Staphylococcus aureus rpsU (Small ribosomal subunit protein bS21) [Q2FXZ7]

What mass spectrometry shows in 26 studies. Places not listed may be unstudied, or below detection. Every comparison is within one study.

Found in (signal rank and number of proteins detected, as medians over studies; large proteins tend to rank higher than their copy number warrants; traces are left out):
- cultured cells	#390 of 1400 (19 studies, middle half 120 to 510)

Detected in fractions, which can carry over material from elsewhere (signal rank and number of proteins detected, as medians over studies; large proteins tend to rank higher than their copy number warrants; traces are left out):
- cultured cells, cell surface	#86 of 540 (2 studies, 72 to 100)
- cultured cells, cytoplasm	#190 of 730 (1 study)
- cultured cells, culture medium	#260 of 950 (2 studies, 140 to 380)

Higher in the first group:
- monensin-resistant mutant 2 vs susceptible parent strain, in Staphylococcus aureus USA300 JE2 strains grown in Mueller-Hinton broth: 1.4-fold (n=2)
- monensin-resistant mutant 4 vs susceptible parent strain, in Staphylococcus aureus USA300 JE2 strains grown in Mueller-Hinton broth: 1.4-fold (n=2)

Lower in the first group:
- pooled human serum (2 h) vs RPMI 1640 medium (2 h), in Staphylococcus aureus strain BPH2760 cultured cells: 2.1-fold (n=6)
- pooled human serum (2 h) vs RPMI 1640 medium (2 h), in Staphylococcus aureus strain BPH2819 cultured cells: 2.6-fold (n=6)
- stp deletion vs wild type, in Staphylococcus aureus cultures exposed to acidic DMEM: 2.1-fold (n=4)
- crizotinib (0.5x MIC, 1 h) vs untreated, in S. aureus Newman cultured in TSB: 1.7-fold (n=3)
- 6 µM L15 (5 h) vs DMSO, in Staphylococcus aureus USA300 Lac (JE2) cells: 2.7-fold (n=4)
- 16 h vs 3 h of growth, in cells of Staphylococcus aureus USA300 LAC grown in TSB: 1.8-fold (n=4)
- growth on bovine serum vs growth on BHI, in Staphylococcus aureus JE2 (MRSA) cultures grown on agar: 15-fold (n=5)
- growth in milk vs growth on BHI, in Staphylococcus aureus JE2 (MRSA) cultures grown on agar: 8.7-fold (n=5)

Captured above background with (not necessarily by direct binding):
- PL10 probe enrichment vs DMSO, in probe-labelled proteins enriched from live Staphylococcus aureus USA300 TnpdxS cells: 2.4-fold (n=3)
- PL11 probe enrichment vs DMSO, in probe-labelled proteins enriched from live Staphylococcus aureus USA300 TnpdxS cells: 2.3-fold (n=3)